== PF3D7_1470300 Uncharacterized protein, Plasmodium falciparum [Q8IKD5] ==

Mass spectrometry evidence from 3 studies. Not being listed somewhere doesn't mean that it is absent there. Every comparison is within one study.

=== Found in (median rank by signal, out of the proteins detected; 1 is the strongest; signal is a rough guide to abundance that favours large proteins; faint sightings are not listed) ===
- cultured cells  #2000 of 3800 (2 studies)
- asexual blood stage (Plasmodium falciparum with Homo sapiens)  #3400 of 5900 (1 study)
- gametocytes  #3000 of 4300 (1 study)

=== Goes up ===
- Plasmodium falciparum parasites in cultured human red blood cells, whole cell lysate; GID1 knockout vs wild type: 1.6× (n=5)
- Plasmodium falciparum parasites in cultured human red blood cells, whole cell lysate; GID2 knockout vs wild type: 2.1× (n=5)

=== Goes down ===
- Plasmodium falciparum gametocytes in cultured human red blood cells; GD1 knockout vs wild type, day 3: 1.7× (n=5)
- Plasmodium falciparum gametocytes in cultured human red blood cells; GD1 knockout vs wild type, day 5: 1.9× (n=5)